== PCID2 PCI domain-containing protein 2, Sus scrofa ==

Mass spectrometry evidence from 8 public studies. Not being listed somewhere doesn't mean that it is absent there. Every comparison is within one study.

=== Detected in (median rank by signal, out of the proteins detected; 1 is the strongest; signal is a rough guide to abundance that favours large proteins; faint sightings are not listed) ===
granulosa cells — rank 1500 of 3700 (2 studies, 1300 to 1700)
duodenum — rank 1800 of 3500 (1 study)
proximal colon — rank 1900 of 3500 (1 study)
cecum — rank 2100 of 3500 (1 study)
ileum — rank 2200 of 3300 (1 study)
lung — rank 3400 of 6100 (1 study)
pancreas — rank 4200 of 6500 (2 studies, 3900 to 4600)
anterior pituitary cells — rank 4300 of 6400 (1 study)
pancreatic ductal organoids — rank 4900 of 8300 (1 study)